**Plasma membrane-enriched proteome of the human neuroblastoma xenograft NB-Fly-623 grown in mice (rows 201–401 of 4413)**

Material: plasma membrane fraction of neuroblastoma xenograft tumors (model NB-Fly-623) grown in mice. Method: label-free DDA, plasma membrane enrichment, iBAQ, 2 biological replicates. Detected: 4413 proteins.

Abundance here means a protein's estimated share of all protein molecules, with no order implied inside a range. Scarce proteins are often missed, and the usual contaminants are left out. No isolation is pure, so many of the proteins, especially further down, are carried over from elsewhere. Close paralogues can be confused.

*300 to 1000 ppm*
ABCB1, ATP-dependent translocase ABCB1 | usual location: cell membrane and apical cell membrane
ACLY, ATP-citrate synthase | usual location: cytoplasm and cytosol
ACTC1, Actin, alpha cardiac muscle 1 | usual location: cytoplasm and cytoskeleton
ACTR2, Actin-related protein 2 | usual location: cytoplasm and cytoskeleton
AHCY, Adenosylhomocysteinase | usual location: cytoplasm and melanosome
ANP32A, Acidic leucine-rich nuclear phosphoprotein 32 family member A | usual location: nucleus and cytoplasm
ANXA2, Annexin A2 | usual location: secreted and extracellular space
APH1A, Gamma-secretase subunit APH-1A | usual location: endoplasmic reticulum and Golgi
APMAP, Adipocyte plasma membrane-associated protein | usual location: membrane
APOC1, Apolipoprotein C-I | usual location: secreted
ARL6IP1, ADP-ribosylation factor-like protein 6-interacting protein 1 | usual location: endomembrane system and endoplasmic reticulum
ATP13A1, Endoplasmic reticulum transmembrane helix translocase | usual location: endoplasmic reticulum
ATP2B1, Plasma membrane calcium-transporting ATPase 1 | usual location: cell membrane and basolateral cell membrane
ATP5F1D, ATP synthase F(1) complex subunit delta, mitochondrial | usual location: mitochondrion
ATP5MK, ATP synthase F(0) complex subunit k, mitochondrial | usual location: mitochondrion
ATP5PF, ATP synthase peripheral stalk subunit F6, mitochondrial | usual location: mitochondrion
ATP5PO, ATP synthase peripheral stalk subunit OSCP, mitochondrial | usual location: mitochondrion
ATP6V0D1, V-type proton ATPase subunit d 1 | usual location: membrane and lysosome
ATP6V1A, V-type proton ATPase catalytic subunit A | usual location: cytoplasm and cytosol
ATP6V1F, V-type proton ATPase subunit F | usual location: cytoplasmic vesicle and secretory vesicle
ATP6V1G1, V-type proton ATPase subunit G 1 | usual location: apical cell membrane
BCAP31, B-cell receptor-associated protein 31 | usual location: endoplasmic reticulum
BOLA2, BolA-like protein 2 | usual location: cytoplasm and nucleus
CACYBP, Calcyclin-binding protein | usual location: nucleus and cytoplasm
CAPZA2, F-actin-capping protein subunit alpha-2
CCT4, T-complex protein 1 subunit delta | usual location: cytoplasm and melanosome
CCT5, T-complex protein 1 subunit epsilon | usual location: cytoplasm and cytoskeleton
CCT6A, T-complex protein 1 subunit zeta | usual location: cytoplasm
CCT7, T-complex protein 1 subunit eta | usual location: cytoplasm
CD44, CD44 antigen | usual location: cell membrane and cell projection
CDC42, Cell division control protein 42 homolog | usual location: cell membrane and cytoplasm
CDH2, Cadherin-2 | usual location: cell membrane and sarcolemma
CDIPT, CDP-diacylglycerol--inositol 3-phosphatidyltransferase | usual location: endoplasmic reticulum and cell membrane
CHMP1A, Charged multivesicular body protein 1a | usual location: cytoplasm and endosome membrane
CHMP4B, Charged multivesicular body protein 4b | usual location: cytoplasm and cytosol
CISD2, CDGSH iron-sulfur domain-containing protein 2 | usual location: endoplasmic reticulum and mitochondrion
CKAP4, Cytoskeleton-associated protein 4 | usual location: endoplasmic reticulum and cell membrane
CLTA, Clathrin light chain A | usual location: cytoplasmic vesicle membrane and membrane
CLU, Clusterin | usual location: secreted and cytoplasm
CNTFR, Ciliary neurotrophic factor receptor subunit alpha | usual location: cell membrane
COX7A2, Cytochrome c oxidase subunit 7A2, mitochondrial | usual location: mitochondrion
CRIP2, Cysteine-rich protein 2
CTNNA1, Catenin alpha-1 | usual location: cytoplasm and cytoskeleton
CTNNA2, Catenin alpha-2 | usual location: cell membrane and cytoplasm
CTNNB1, Catenin beta-1 | usual location: cytoplasm and nucleus
CTNND1, Catenin delta-1 | usual location: cell junction and adherens junction
CYB5A, Cytochrome b5 | usual location: endoplasmic reticulum and microsome membrane
DAD1, Dolichyl-diphosphooligosaccharide--protein glycosyltransferase subunit DAD1 | usual location: endoplasmic reticulum
DDOST, Dolichyl-diphosphooligosaccharide--protein glycosyltransferase 48 kDa subunit | usual location: endoplasmic reticulum
DLK1, Protein delta homolog 1 | usual location: membrane and cytoplasm
DPM3, Dolichol-phosphate mannosyltransferase subunit 3 | usual location: endoplasmic reticulum
DYNLL2, Dynein light chain 2, cytoplasmic | usual location: cytoplasm and cytoskeleton
EBP, 3-beta-hydroxysteroid-Delta(8),Delta(7)-isomerase | usual location: endoplasmic reticulum and nucleus
EEF1A2, Elongation factor 1-alpha 2 | usual location: endoplasmic reticulum
EEF1G, Elongation factor 1-gamma
EIF5A/EIF5AL1, Eukaryotic translation initiation factor 5A-1 | usual location: cytoplasm and nucleus
ELOC, Elongin-C | usual location: nucleus
ESYT1, Extended synaptotagmin-1 | usual location: endoplasmic reticulum and cell membrane
FAF2, FAS-associated factor 2 | usual location: cytoplasm and lipid droplet
FASN, Fatty acid synthase | usual location: cytoplasm and melanosome
GDAP1, Ganglioside-induced differentiation-associated protein 1 | usual location: mitochondrion and cytoplasm
GDI1, Rab GDP dissociation inhibitor alpha | usual location: cytoplasm and Golgi
GDI2, Rab GDP dissociation inhibitor beta | usual location: cytoplasm and membrane
GFRA2, GDNF family receptor alpha-2 | usual location: cell membrane
GLG1, Golgi apparatus protein 1 | usual location: Golgi and cytoplasm
GLIPR2, Golgi-associated plant pathogenesis-related protein 1 | usual location: Golgi
GNA14, Guanine nucleotide-binding protein subunit alpha-14
GNAI2, Guanine nucleotide-binding protein G(i) subunit alpha-2 | usual location: cytoplasm and cytoskeleton
H2AZ2/H2AZ1, Histone H2A.V | usual location: nucleus and chromosome
HNRNPA1/HNRNPA1L2, Heterogeneous nuclear ribonucleoprotein A1 | usual location: nucleus and cytoplasm
HNRNPA2B1, Heterogeneous nuclear ribonucleoproteins A2/B1 | usual location: nucleus and nucleoplasm
HNRNPD, Heterogeneous nuclear ribonucleoprotein D0 | usual location: nucleus and cytoplasm
HNRNPK, Heterogeneous nuclear ribonucleoprotein K | usual location: cytoplasm and nucleus
HRAS, GTPase HRas | usual location: cell membrane and Golgi
HSD17B11, Estradiol 17-beta-dehydrogenase 11 | usual location: endoplasmic reticulum and lipid droplet
HSPA6/HSPA7, Heat shock 70 kDa protein 6
HSPD1, 60 kDa heat shock protein, mitochondrial | usual location: mitochondrion
HYOU1, Hypoxia up-regulated protein 1 | usual location: endoplasmic reticulum
IER3IP1, Immediate early response 3-interacting protein 1 | usual location: endoplasmic reticulum
IGFBP2, Insulin-like growth factor-binding protein 2 | usual location: secreted
IGFBPL1, Insulin-like growth factor-binding protein-like 1 | usual location: secreted
ITGB1, Integrin beta-1 | usual location: cell membrane and cell projection
JUP, Junction plakoglobin | usual location: cell junction and adherens junction
LAMTOR2, Ragulator complex protein LAMTOR2 | usual location: late endosome membrane and lysosome
LAMTOR3, Ragulator complex protein LAMTOR3 | usual location: late endosome membrane
LMAN2, Vesicular integral-membrane protein VIP36 | usual location: endoplasmic reticulum and Golgi
M6PR, Cation-dependent mannose-6-phosphate receptor | usual location: lysosome
MAGEA4, Melanoma-associated antigen 4
MAP1B, Microtubule-associated protein 1B | usual location: cytoplasm and cytoskeleton
MAP1LC3B/MAP1LC3B2, Microtubule-associated protein 1 light chain 3 beta | usual location: cytoplasmic vesicle and autophagosome membrane
MCAM, Cell surface glycoprotein MUC18 | usual location: membrane
MCFD2, Multiple coagulation factor deficiency protein 2 | usual location: endoplasmic reticulum and Golgi
MDH1, Malate dehydrogenase, cytoplasmic | usual location: cytoplasm and cytosol
MGST2, Microsomal glutathione S-transferase 2 | usual location: endoplasmic reticulum and microsome membrane
MTCH2, Mitochondrial carrier homolog 2 | usual location: mitochondrion
MXRA7, Matrix-remodeling-associated protein 7 | usual location: membrane
MYL12B, Myosin regulatory light chain 12B
NAP1L1, Nucleosome assembly protein 1-like 1 | usual location: nucleus and melanosome
NCL, Nucleolin | usual location: nucleus and nucleolus
NME2, Nucleoside diphosphate kinase B | usual location: cytoplasm and cell projection
NPM1, Nucleophosmin | usual location: nucleus and nucleolus
NRP1, Neuropilin-1 | usual location: secreted and mitochondrion
NSF, Vesicle-fusing ATPase | usual location: cytoplasm
OTUB1, Ubiquitin thioesterase OTUB1 | usual location: cytoplasm
PAFAH1B2, Platelet-activating factor acetylhydrolase IB subunit alpha2 | usual location: cytoplasm
PAGE2/PAGE2B, P antigen family member 2
PAGE5, P antigen family member 5
PAICS, Bifunctional phosphoribosylaminoimidazole carboxylase/phosphoribosylaminoimidazole succinocarboxamide synthetase
PARK7, Parkinson disease protein 7 | usual location: cell membrane and cytoplasm
PARP1, Poly [ADP-ribose] polymerase 1 | usual location: chromosome and nucleus
PCBP1, Poly(rC)-binding protein 1 | usual location: nucleus and cytoplasm
PCBP2, Poly(rC)-binding protein 2 | usual location: nucleus and cytoplasm
PCOLCE, Procollagen C-endopeptidase enhancer 1 | usual location: secreted
PCSK1N, ProSAAS | usual location: secreted and Golgi
PFDN4, Prefoldin subunit 4 | usual location: nucleus and cytoplasm
PGRMC1, Membrane-associated progesterone receptor component 1 | usual location: microsome membrane and smooth endoplasmic reticulum membrane
PGRMC2, Membrane-associated progesterone receptor component 2 | usual location: membrane and nucleus
PHB1, Prohibitin 1 | usual location: mitochondrion and nucleus
PHB2, Prohibitin-2 | usual location: mitochondrion and cytoplasm
PI4K2A, Phosphatidylinositol 4-kinase type 2-alpha | usual location: Golgi and membrane raft
PIP4P1, Type 1 phosphatidylinositol 4,5-bisphosphate 4-phosphatase | usual location: late endosome membrane and lysosome
PPA1, Inorganic pyrophosphatase | usual location: cytoplasm
PPP1CB, Serine/threonine-protein phosphatase PP1-beta catalytic subunit | usual location: cytoplasm and nucleus
PPP2CA, Serine/threonine-protein phosphatase 2A catalytic subunit alpha isoform | usual location: cytoplasm and nucleus
PPP2R1A, Serine/threonine-protein phosphatase 2A 65 kDa regulatory subunit A alpha isoform | usual location: cytoplasm and nucleus
PRDX6, Peroxiredoxin-6 | usual location: cytoplasm and lysosome
PTGES3, Prostaglandin E synthase 3 | usual location: cytoplasm
PTMS, Parathymosin
PTRH2, Peptidyl-tRNA hydrolase 2, mitochondrial | usual location: mitochondrion
PTTG1IP, Pituitary tumor-transforming gene 1 protein-interacting protein | usual location: membrane and cytoplasm
RAB18, Ras-related protein Rab-18 | usual location: endoplasmic reticulum and Golgi
RAB3A, Ras-related protein Rab-3A | usual location: cytoplasm and cytosol
RAB3C, Ras-related protein Rab-3C | usual location: cell membrane
RAB3D, Ras-related protein Rab-3D | usual location: cell membrane
RAB6D, Ras-related protein Rab-6D
RACK1, Small ribosomal subunit protein RACK1 | usual location: cell membrane and cytoplasm
RAD23B, UV excision repair protein RAD23 homolog B | usual location: nucleus and cytoplasm
RANBP1, Ran-specific GTPase-activating protein
RAP1A, Ras-related protein Rap-1A | usual location: cell membrane and cytoplasm
RBP1, Retinol-binding protein 1 | usual location: cytoplasm and lipid droplet
REEP5, Receptor expression-enhancing protein 5 | usual location: endoplasmic reticulum and sarcoplasmic reticulum membrane
RPL10, Large ribosomal subunit protein uL16 | usual location: cytoplasm
RPL11, Large ribosomal subunit protein uL5 | usual location: nucleus and nucleolus
RPL13, Large ribosomal subunit protein eL13 | usual location: cytoplasm
RPL13A, Large ribosomal subunit protein uL13 | usual location: cytoplasm
RPL15, Large ribosomal subunit protein eL15 | usual location: cytoplasm
RPL17, Large ribosomal subunit protein uL22 | usual location: cytoplasm
RPL18A, Large ribosomal subunit protein eL20 | usual location: cytoplasm
RPL19, Large ribosomal subunit protein eL19 | usual location: cytoplasm
RPL21, Large ribosomal subunit protein eL21 | usual location: cytoplasm and cytosol
RPL23A, Large ribosomal subunit protein uL23 | usual location: cytoplasm and nucleus
RPL27A, Large ribosomal subunit protein uL15 | usual location: cytoplasm
RPL28, Large ribosomal subunit protein eL28 | usual location: cytoplasm
RPL3, Large ribosomal subunit protein uL3 | usual location: nucleus and nucleolus
RPL31, Large ribosomal subunit protein eL31 | usual location: cytoplasm
RPL35, Large ribosomal subunit protein uL29 | usual location: cytoplasm
RPL35A, Large ribosomal subunit protein eL33 | usual location: cytoplasm
RPL36A, Large ribosomal subunit protein eL42 | usual location: cytoplasm
RPL5, Large ribosomal subunit protein uL18 | usual location: cytoplasm and nucleus
RPL6, Large ribosomal subunit protein eL6 | usual location: cytoplasm and cytosol
RPL7, Large ribosomal subunit protein uL30 | usual location: cytoplasm
RPL8, Large ribosomal subunit protein uL2 | usual location: cytoplasm
RPL9, Large ribosomal subunit protein uL6 | usual location: cytoplasm
RPS14, Small ribosomal subunit protein uS11 | usual location: cytoplasm and nucleus
RPS20, Small ribosomal subunit protein uS10 | usual location: cytoplasm
RPS6, Small ribosomal subunit protein eS6 | usual location: cytoplasm and nucleus
RPS8, Small ribosomal subunit protein eS8 | usual location: cytoplasm and membrane
RTN4, Reticulon-4 | usual location: endoplasmic reticulum and cell membrane
SCG2, Secretogranin-2 | usual location: secreted
SEC61B, Protein transport protein Sec61 subunit beta | usual location: endoplasmic reticulum
SEPTIN2, Septin-2 | usual location: cytoplasm and cytoskeleton
SEPTIN7, Septin-7 | usual location: cytoplasm and chromosome
SERPINH1, Serpin H1 | usual location: endoplasmic reticulum
SKP1, S-phase kinase-associated protein 1
SLC25A6, ADP/ATP translocase 3 | usual location: mitochondrion and membrane
SLC2A1, Solute carrier family 2, facilitated glucose transporter member 1 | usual location: cell membrane and melanosome
SRP9, Signal recognition particle 9 kDa protein | usual location: cytoplasm
SRPRB, Signal recognition particle receptor subunit beta | usual location: endoplasmic reticulum
SSR4, Translocon-associated protein subunit delta | usual location: endoplasmic reticulum
STIP1, Stress-induced-phosphoprotein 1 | usual location: cytoplasm and nucleus
STMN3, Stathmin-3 | usual location: Golgi and cell projection
STX12, Syntaxin-12 | usual location: endosome membrane and Golgi
SVIP, Small VCP/p97-interacting protein | usual location: membrane and smooth endoplasmic reticulum membrane
SYT1, Synaptotagmin-1 | usual location: cytoplasmic vesicle and secretory vesicle membrane
SYT11, Synaptotagmin-11 | usual location: cytoplasmic vesicle membrane and perikaryon
SYTL4, Synaptotagmin-like protein 4 | usual location: membrane and cell membrane
TECR, Very-long-chain enoyl-CoA reductase | usual location: endoplasmic reticulum
TM9SF3, Transmembrane 9 superfamily member 3 | usual location: membrane
TM9SF4, Transmembrane 9 superfamily member 4 | usual location: membrane and Golgi
TMED7, Transmembrane emp24 domain-containing protein 7 | usual location: endoplasmic reticulum and Golgi
TMED9, Transmembrane emp24 domain-containing protein 9 | usual location: endoplasmic reticulum and Golgi
TMEM63B, Mechanosensitive cation channel TMEM63B | usual location: cell membrane and endoplasmic reticulum
TPM3, Tropomyosin alpha-3 chain | usual location: cytoplasm and cytoskeleton
UBE2D3, Ubiquitin-conjugating enzyme E2 D3 | usual location: cell membrane and endosome membrane
UQCRC2, Cytochrome b-c1 complex subunit 2, mitochondrial | usual location: mitochondrion
UQCRH, Cytochrome b-c1 complex subunit 6, mitochondrial | usual location: mitochondrion
VAMP4, Vesicle-associated membrane protein 4 | usual location: Golgi
VAPB, Vesicle-associated membrane protein-associated protein B/C | usual location: endoplasmic reticulum
VCP, Transitional endoplasmic reticulum ATPase | usual location: cytoplasm and cytosol
VDAC3, Non-selective voltage-gated ion channel VDAC3 | usual location: mitochondrion and membrane
VGF, Neurosecretory protein VGF | usual location: secreted and cytoplasmic vesicle